USP5 Ubiquitin carboxyl-terminal hydrolase in Canis lupus [F1P9P5]

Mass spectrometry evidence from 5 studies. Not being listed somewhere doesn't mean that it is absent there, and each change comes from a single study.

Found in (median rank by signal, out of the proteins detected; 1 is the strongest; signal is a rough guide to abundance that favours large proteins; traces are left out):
endothelial colony-forming cells — no. 590 of 7200 (1 study)
mammary tumor — no. 460 of 2000 (1 study)
SI-6 cells (Canis lupus familiaris with Influenza A virus) — no. 580 of 1300 (1 study)
MDCK cells (Canis lupus familiaris with Influenza A virus) — no. 620 of 1300 (1 study)

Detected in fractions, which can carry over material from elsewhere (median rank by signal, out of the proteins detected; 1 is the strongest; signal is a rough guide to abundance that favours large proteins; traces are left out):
jejunum, mucus — no. 780 of 3500 (1 study)
distal colon, mucus — no. 850 of 3600 (1 study)
proximal colon, mucus — no. 800 of 3200 (1 study)
duodenum, mucus — no. 820 of 3300 (1 study)
ileum, mucus — no. 930 of 3100 (1 study)

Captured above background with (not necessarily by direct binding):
streptavidin pull-downs of APEX2 proximity-labelled proteins from MDCK-II cells; Pals1-APEX2-EGFP with H2O2 (0 min) vs no-peroxide control: 5.8× (n=3)